MP68 6.8 kDa mitochondrial proteolipid, Homo sapiens

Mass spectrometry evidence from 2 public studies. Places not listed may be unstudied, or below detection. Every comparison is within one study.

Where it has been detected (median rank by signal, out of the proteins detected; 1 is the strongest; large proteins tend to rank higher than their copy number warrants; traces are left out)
* HGEK-16 gingival keratinocytes (Homo sapiens with Aggregatibacter actinomycetemcomitans) [no. 1400 of 3300 (1 study)]
* HGEK-16 gingival keratinocytes [no. 1400 of 3100 (1 study)]
* HGEK-16 gingival keratinocytes (Homo sapiens with Aggregatibacter aphrophilus) [no. 1400 of 3300 (1 study)]
* HGEK-16 gingival keratinocytes (Homo sapiens with Aggregatibacter aphrophilus with Aggregatibacter actinomycetemcomitans) [no. 1800 of 3300 (1 study)]
* brain microvascular endothelial cells [no. 2700 of 4900 (1 study)]